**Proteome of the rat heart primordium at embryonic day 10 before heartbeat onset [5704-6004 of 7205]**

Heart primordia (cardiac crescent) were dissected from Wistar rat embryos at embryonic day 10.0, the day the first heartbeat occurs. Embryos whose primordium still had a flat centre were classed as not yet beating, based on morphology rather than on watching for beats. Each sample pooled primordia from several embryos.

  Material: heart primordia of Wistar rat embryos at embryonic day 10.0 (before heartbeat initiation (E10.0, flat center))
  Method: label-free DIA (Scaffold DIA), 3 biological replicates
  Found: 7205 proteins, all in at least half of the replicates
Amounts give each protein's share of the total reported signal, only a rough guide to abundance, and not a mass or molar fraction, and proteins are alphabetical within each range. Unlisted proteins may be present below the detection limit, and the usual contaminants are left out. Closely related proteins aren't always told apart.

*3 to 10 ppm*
Gene name	Protein name
Acrbp	Acrosin-binding protein
Atn1	Atrophin-1
Capn15	Calpain 15
Cdc6	Cell division control protein
Cfp	Complement factor properdin
Dlx6	Distal-less homeobox 6
Dpp8	Dipeptidylpeptidase 8
Eaf1	ELL associated factor 1 (Predicted)
Efr3a	EFR3 homolog A
Ehbp1	EH domain-binding protein 1
Igfals	Insulin-like growth factor-binding protein complex acid labile subunit
Mcfd2	Multiple coagulation factor deficiency protein 2 homolog
Ndel1	Nuclear distribution protein nudE-like 1
Parp16	Protein mono-ADP-ribosyltransferase PARP16
Prkx	Protein kinase, X-linked
Rbm20	RNA-binding protein 20
Samd1	Sterile alpha motif domain-containing 1
Tbc1d4	TBC1 domain family, member 4
Traf6	TNF receptor-associated factor 6
Zfand5	AN1-type zinc finger protein 5

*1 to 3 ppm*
Symbol	Protein name
Abcg2	Broad substrate specificity ATP-binding cassette transporter ABCG2
Abra	Actin-binding Rho-activating protein
Acvr1	Activin receptor type-1
Aebp2	AE binding protein 2 (Predicted)
Aida	Axin interactor, dorsalization-associated
Akap8l	A-kinase-anchoring protein 8-like
Akr1b8	Aldo-keto reductase family 1, member B8
Akr1c9	3-alpha-hydroxysteroid dehydrogenase
Alg3	Dol-P-Man:Man(5)GlcNAc(2)-PP-Dol alpha-1,3-mannosyltransferase
Alox15	Polyunsaturated fatty acid lipoxygenase ALOX15
Amacr	Alpha-methylacyl-CoA racemase
Amdhd2	N-acetylglucosamine-6-phosphate deacetylase
Angptl2	Angiopoietin-like 2
Ankrd10	Ankyrin repeat domain 10
Anln	Anillin, actin-binding protein
Apbb1	Amyloid beta precursor protein binding family B member 1
Appbp2	Amyloid protein-binding protein 2
Armcx1	Armadillo repeat-containing X-linked protein 1
Atg14	Beclin 1-associated autophagy-related key regulator
Atp7b	Copper-transporting ATPase 2
Atp8a1	Phospholipid-transporting ATPase
Axin1	Axin-1
Bag4	BAG cochaperone 4
Bard1	BRCA1-associated RING domain protein 1
Bcl9l	B-cell CLL/lymphoma 9-like (Predicted), isoform CRA_a
Bcor	BCL6 co-repressor
Bgn	Biglycan
Bloc1s1	Biogenesis of lysosome-related organelles complex 1 subunit 1
Bnip3	BCL2-interacting protein 3
Braf	B-Raf proto-oncogene, serine/threonine kinase
Capn5	Calpain-5
Casp8ap2	Caspase 8-associated protein 2
Casz1	Castor zinc finger 1
Ccdc90b	Coiled-coil domain-containing protein 90B, mitochondrial
Ccnyl1	Cyclin Y-like 1
Celf2	CUGBP Elav-like family member 2
Cep76	Centrosomal protein of 76 kDa
Chd2	DNA helicase
Chmp2a	Charged multivesicular body protein 2A
Ciao2a	Cytosolic iron-sulfur assembly component 2A
Cntrl	Centriolin
Col3a1	Collagen alpha-1(III) chain
Col5a1	Collagen alpha-1(V) chain
Col5a2	Collagen type V alpha 2 chain
Coq6	Ubiquinone biosynthesis monooxygenase COQ6, mitochondrial
Crtc2	CREB-regulated transcription coactivator 2
Cry1	Cryptochrome-1
Ctdnep1	CTD nuclear envelope phosphatase 1
Ddi1	Protein DDI1 homolog 1
Depdc5	DEP domain-containing 5, GATOR1 subcomplex subunit
Dffb	DNA fragmentation factor subunit beta
Dmwd	DM1 locus, WD repeat-containing
Dnajc16	DnaJ homolog subfamily C member 16
Dock9	Dedicator of cytokinesis protein 9
Dph2	2-(3-amino-3-carboxypropyl)histidine synthase subunit 2
Dtx2	E3 ubiquitin-protein ligase
Dus4l	tRNA-dihydrouridine synthase
Dusp12	Dual specificity protein phosphatase 12
Dusp6	Dual specificity protein phosphatase 6
Dxo	Decapping and exoribonuclease protein
Ect2	Epithelial cell-transforming 2
Eif2ak3	Eukaryotic translation initiation factor 2-alpha kinase 3
Elp6	Elongator complex protein 6
Eno2	Gamma-enolase
Entpd6	Ectonucleoside triphosphate diphosphohydrolase 6
Erc2	ERC protein 2
Erg28	Ergosterol biosynthesis 28 homolog
Exd2	Exdl2 protein
Exoc6b	Exocyst complex component
Fam20b	FAM20B, glycosaminoglycan xylosylkinase
Fam76b	Protein FAM76B
Fbxo28	F-box protein 28
Fbxw17	F-box and WD-40 domain protein 17
Fhl2	Four and a half LIM domains protein 2
Fibp	FGF1 intracellular-binding protein
Fign	Fidgetin (Predicted), isoform CRA_b
Flad1	FAD synthase
Flt4	Vascular endothelial growth factor receptor 3
Folr1	Folate receptor 1 (Adult), isoform CRA_b
Fpgt	Fucose-1-phosphate guanylyltransferase
Frrs1	Ferric-chelate reductase 1
Fzr1	Fizzy and cell division cycle 20-related 1
Gabpb2	GA-binding protein transcription factor subunit beta 2
Gas1	Growth arrest-specific 1
Gbp2	Guanylate-binding protein 2
Gcat	Glycine C-acetyltransferase
Gfm2	Ribosome-releasing factor 2, mitochondrial
Ggps1	Geranylgeranyl pyrophosphate synthase
Gins3	DNA replication complex GINS protein PSF3
Gnb4	Guanine nucleotide-binding protein subunit beta-4
Gpatch2	G patch domain-containing 2
Grn	Progranulin
Gtf2h1	General transcription factor IIH subunit 1
Gxylt1	Glucoside xylosyltransferase 1
Haspin	Non-specific serine/threonine protein kinase
Hectd4	HECT domain E3 ubiquitin protein ligase 4
Hook2	Hook microtubule-tethering protein 2
Hsd17b7	3-keto-steroid reductase/17-beta-hydroxysteroid dehydrogenase 7
Icam2	Intercellular adhesion molecule 2
Icmt	Protein-S-isoprenylcysteine O-methyltransferase
Ift81	Intraflagellar transport protein 81 homolog
Igfbp3	Insulin-like growth factor-binding protein 3
Il6st	Interleukin-6 receptor subunit beta
Ing4	Inhibitor of growth protein
Itprip	Inositol 1,4,5-trisphosphate receptor-interacting protein
Jund	Transcription factor JunD
Kbtbd6	Kelch repeat and BTB domain-containing 6
Kctd1	BTB/POZ domain-containing protein KCTD1
Kdm4c	Lysine demethylase 4C
Lefty2	Left-right determination factor
Lmf1	Lipase maturation factor
LOC100294508	Dyslexia susceptibility 2-like
LOC100361907	Complement factor H-related protein B
LOC100911674	N-acetyltransferase domain-containing protein 1
LOC102555453	60S ribosomal protein L12
Lyrm9	LYR motif-containing protein 9
Lysmd1	LysM and putative peptidoglycan-binding domain-containing protein 1
Man1a1	alpha-1,2-Mannosidase
Manba	Beta-mannosidase
Map2	Microtubule-associated protein 2
Map3k20	Mitogen-activated protein kinase kinase kinase 20
Mapk9	Mitogen-activated protein kinase 9
Mau2	Cohesin loading complex subunit SCC4 homolog
Mbnl2	Muscleblind-like protein 2
Mboat7l1	Membrane-bound O-acyltransferase domain-containing 7-like 1
Meak7	MTOR-associated protein, eak-7 homolog
Mecr	Enoyl-[acyl-carrier-protein] reductase, mitochondrial
Med22	Mediator of RNA polymerase II transcription subunit 22
Meis3	Meis homeobox 3
Mettl17	Methyltransferase-like 17
Mex3c	Mex-3 RNA-binding family member C
Mgst1	Microsomal glutathione S-transferase 1
Micu2	Calcium uptake protein 2, mitochondrial
Mid1	E3 ubiquitin-protein ligase Midline-1
Midn	Midnolin
Mmrn2	Multimerin 2
Mrgbp	MRG/MORF4L-binding protein
Mrnip	MRN complex-interacting protein
Mrps36	Mitochondrial ribosomal protein S36
Msl1	MSL complex subunit 1
Mtus1	Microtubule-associated tumor suppressor 1 homolog
Mus81	Structure-specific endonuclease subunit MUS81
Mylk3	Myosin light chain kinase 3
Myo1d	Unconventional myosin-Id
Nab2	Ngfi-A binding protein 2, isoform CRA_a
Nadk	NAD(+) kinase
Nagk	N-acetyl-D-glucosamine kinase
Nek1	NIMA-related kinase 1
Ngrn	Neugrin
Nif3l1	NIF3-like protein 1
Nova2	NOVA alternative-splicing regulator 2
Nptx2	Neuronal pentraxin-2
Nr2c1	Nuclear receptor subfamily 2 group C member 1
Nr2f6	Nuclear receptor subfamily 2 group F member 6
Nrde2	NRDE-2, necessary for RNA interference, domain-containing
Nt5dc3	5'-nucleotidase domain-containing 3
Oard1	O-acyl-ADP-ribose deacylase 1
Otulin	Ubiquitinyl hydrolase 1
Pafah1b3	Platelet-activating factor acetylhydrolase IB subunit alpha1
Pan3	PAN2-PAN3 deadenylation complex subunit PAN3
Pank2	Pantothenate kinase 2
Pcif1	Phosphorylated CTD-interacting factor 1
Pcnx3	Pecanex-like protein
Pdp1	[Pyruvate dehydrogenase [acetyl-transferring]]-phosphatase 1, mitochondrial
Pdp2	[Pyruvate dehydrogenase [acetyl-transferring]]-phosphatase 2, mitochondrial
Pdzd11	PDZ domain containing 11 (Predicted), isoform CRA_a
Pecam1	Platelet endothelial cell adhesion molecule
Per1	Period circadian protein homolog 1
Pfkfb4	6-phosphofructo-2-kinase/fructose-2,6-bisphosphatase 4
Pgm5	Phosphoglucomutase-like protein 5
Pgs1	CDP-diacylglycerol--glycerol-3-phosphate 3-phosphatidyltransferase
Phyh	Phytanoyl-CoA dioxygenase, peroxisomal
Pi4k2b	Phosphatidylinositol 4-kinase type 2-beta
Pip5k1c	Phosphatidylinositol 4-phosphate 5-kinase type-1 gamma
Pkd2	Polycystin 2, transient receptor potential cation channel
Pkdcc	Protein kinase domain-containing, cytoplasmic
Plcl2	Phosphoinositide phospholipase C
Plekho1	Pleckstrin homology domain-containing family O member 1
Plxna3	Plexin-A3
Poc1a	POC1 centriolar protein A
Polrmt	DNA-directed RNA polymerase
Pomt2	Dolichyl-phosphate-mannose--protein mannosyltransferase
Ppp2r3a	Protein phosphatase 2 (Formerly 2A), regulatory subunit B'', alpha, isoform CRA_a
Ppp2r5b	Serine/threonine-protein phosphatase 2A 56 kDa regulatory subunit beta isoform
Prtfdc1	Hypoxanthine phosphoribosyltransferase
Pts	6-pyruvoyl tetrahydrobiopterin synthase
Pyroxd1	Pyridine nucleotide-disulfide oxidoreductase domain-containing protein 1
Q4V7D8	UPF0711 protein C18orf21 homolog
Q66H33	Uncharacterized protein C3orf38 homolog
Qrsl1	Glutamyl-tRNA(Gln) amidotransferase subunit A, mitochondrial
Qsox1	Sulfhydryl oxidase 1
Rab40c	GTP-binding protein Rab40c
Rab6b	RAB6B, member RAS oncogene family
Rac3	Rac family small GTPase 3
Rad17	RAD17 checkpoint clamp loader component
Rad9a	Cell cycle checkpoint control protein
Reck	RCG54895, isoform CRA_a
Renbp	N-acylglucosamine 2-epimerase
RGD1306556	KIAA1671 homolog
RGD1308428	Similar to RIKEN cDNA 4931406P16
RGD1560065	Similar to RIKEN cDNA 2410004B18
Rgl2	RAB2, member RAS oncogene family-like
Rgp1	RGP1 homolog, RAB6A GEF complex partner 1
Rnf14	RBR-type E3 ubiquitin transferase
Rpp40	Ribonuclease P protein subunit p40
Rspry1	Ring finger and SPRY domain-containing 1
Rxra	Retinoic acid receptor RXR-alpha
Scin	Adseverin
Sepsecs	O-phosphoseryl-tRNA(Sec) selenium transferase
Septin10	Septin-10
Sft2d3	Vesicle transport protein
Sgo1	Shugoshin 1
Sgtb	Small glutamine-rich tetratricopeptide repeat-containing protein beta
Shroom4	Shroom family member 4
Sipa1l1	Signal-induced proliferation-associated 1-like protein 1
Siva1	Apoptosis regulatory protein Siva
Six5	SIX homeobox 5
Slc15a4	Solute carrier family 15 member 4
Slc20a1	Sodium-dependent phosphate transporter 1
Slc37a4	Solute carrier family 37 member 4
Slc39a14	Solute carrier family 39 (Zinc transporter), member 14 (Predicted)
Slc39a6	Zinc transporter ZIP6
Slc9a1	Sodium/hydrogen exchanger 1
Smarcd3	RCG24403, isoform CRA_a
Snx29	Sorting nexin 29
Sqor	Sqrdl protein
Srrd	SRR1 domain-containing
Ssbl1	Small RNA binding exonuclease protection factor La like 1
Stk24	Serine/threonine-protein kinase 24
Tada1	Transcriptional adapter 1
Tagln3	Transgelin-3
Tapt1	Transmembrane anterior posterior transformation 1
Tcn2	Transcobalamin-2
Tead2	TEA domain family member 2 (Mapped), isoform CRA_b
Tek	Receptor protein-tyrosine kinase
Thap11	THAP domain containing 11 (Predicted)
Them6	Protein THEM6
Tia1	RCG56007, isoform CRA_c
Tinagl1	Tubulointerstitial nephritis antigen-like
Tle4	Transducin-like enhancer protein 4
Tmem131l	Transmembrane 131-like
Tmem168	Transmembrane protein 168
Tmem189	Transmembrane protein 189
Topors	TOP1-binding arginine/serine-rich protein, E3 ubiquitin ligase
Tpbg	Trophoblast glycoprotein
Tpk1	Thiamine pyrophosphokinase
Trabd	Similar to RIKEN cDNA 5730502D15 gene (Predicted)
Traf7	TNF receptor-associated factor 7
Trappc9	Trafficking protein particle complex subunit 9
Trit1	tRNA dimethylallyltransferase
Tspyl5	TSPY-like 5
Ttc28	Tetratricopeptide repeat domain 28
Ttl	Tubulin--tyrosine ligase
Txn2	Thioredoxin, mitochondrial
Ube2f	NEDD8-conjugating enzyme UBE2F
Ube2q2	Ubiquitin-conjugating enzyme E2 Q2
Ubn1	Ubinuclein 1
Ubxn6	UBX domain protein 6
Ugt1a6	UDP-glucuronosyltransferase 1A6
Usp13	Ubiquitin carboxyl-terminal hydrolase
Usp32	Ubiquitinyl hydrolase 1
Vrk2	VRK serine/threonine kinase 2
Wdr47	WD repeat domain 47
Wdr76	WD repeat domain 76
Wipf1	WAS/WASL-interacting protein family member 1
Wwc2	Similar to BH3-only member B protein (Predicted)
Xylt2	Xylosyltransferase 2
Yod1	Ubiquitin thioesterase OTU1
Zbtb11	Zinc finger and BTB domain containing 11 (Predicted)
Zbtb9	Zinc finger and BTB domain-containing 9
Zc3h7a	Zinc finger CCCH type-containing 7 A
Zfand2b	AN1-type zinc finger protein 2B
Zfp263	Zinc finger protein 263
Zfp512b	Uridine kinase-like 1 (Predicted)
Zfp57	Zinc finger protein 57
Zfp655	Zinc finger protein 655
Zfp787	Similar to TTF-I interacting peptide 20
Zkscan1	Zinc finger protein with KRAB and SCAN domains 1
Zkscan8	Zinc finger protein 192 (Predicted), isoform CRA_a
Znf574	Zinc finger protein 574
Zscan22	Zinc finger and SCAN domain-containing 22